**TTC37 (Tetratricopeptide repeat domain 37), Gallus gallus [E1C576]**

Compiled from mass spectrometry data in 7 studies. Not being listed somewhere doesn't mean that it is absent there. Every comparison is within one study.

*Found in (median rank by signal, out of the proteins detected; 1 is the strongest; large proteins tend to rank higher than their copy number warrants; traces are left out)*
midbrain	no. 1900 of 5800 (1 study)
liver	no. 2000 of 5300 (1 study)
chondrogenic micromass culture	no. 2200 of 5900 (1 study)
DT40 cells	no. 2200 of 5100 (2 studies, 1900 to 2500)
bursa of Fabricius (Gallus gallus with Reticuloendotheliosis virus)	no. 2300 of 5600 (1 study)
brain	no. 2800 of 6300 (1 study)